Arabidopsis thaliana Peroxisomal OPC-8:0-CoA ligase 1 (4CLL5)

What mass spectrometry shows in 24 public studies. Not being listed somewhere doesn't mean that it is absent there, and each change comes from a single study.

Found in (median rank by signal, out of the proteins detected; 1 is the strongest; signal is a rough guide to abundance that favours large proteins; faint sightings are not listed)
* leaf	#1400 of 3100 (2 studies, 1300 to 1400)
* leaf epidermis	#1500 of 3700 (1 study)
* leaf epidermis (Arabidopsis thaliana with Fusarium graminearum)	#1700 of 3600 (1 study)
* rosette	#1900 of 3100 (2 studies, 1700 to 2000)
* whole plant	#2300 of 4600 (5 studies, 1500 to 4500)
* shoot	#2400 of 4800 (4 studies, 2100 to 3500)
* root	#3100 of 6600 (5 studies, 1900 to 3900)
* seedling	#3000 of 5700 (4 studies, 820 to 3300)

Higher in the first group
* leaves of 28-day-old Arabidopsis thaliana plants; pNHP1 line vs wild type: 1.8× (n=3)
* leaves of 28-day-old Arabidopsis thaliana plants; pNHP2 line vs wild type: 2× (n=3)
* seedlings of Arabidopsis thaliana Col-0; 150 mM NaCl for 2 days vs untreated, in Col-0: 4.3× (n=3)
* 12-day-old Arabidopsis thaliana seedlings; snap33-1 mutant vs wild type: 3.6× (n=3)
* Arabidopsis thaliana cell suspension cultures; light-grown vs dark-grown: 1.8× (n=4)
* Arabidopsis thaliana Col-0 plants; nitrogen starvation vs control with nitrogen: 2.5× (n=4)
* Arabidopsis thaliana plants; carbon starvation vs control with carbon, in atg5 knockout: 1.9× (n=4)
* Arabidopsis thaliana plants; nitrogen starvation vs control with nitrogen, in atg5 knockout: 2.6× (n=4)
* Arabidopsis thaliana plants; nitrogen starvation vs control with nitrogen, in atg7 knockout: 2.3× (n=4); this study has 2 more such comparisons

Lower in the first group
* roots of 11-day-old Arabidopsis thaliana seedlings; 10 mM KNO3 vs 1 mM KNO3, in nlp7 mutant: 1.5× (n=4)
* roots of 11-day-old Arabidopsis thaliana seedlings; 10 mM KNO3 vs 1 mM KNO3, in anac mutant: 1.7× (n=3)

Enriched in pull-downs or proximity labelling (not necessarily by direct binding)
* streptavidin pull-downs of mitochondria from Arabidopsis thaliana root cell cultures; MTF BirA mitochondrial pull-down vs wild-type control pull-down: 2.2× (n=3)
* mRACE affinity purifications from Arabidopsis thaliana root cultures; mRACE pull-down of MTF-labelled mitochondria vs wild-type negative control, root cultures: 2.8× (n=3)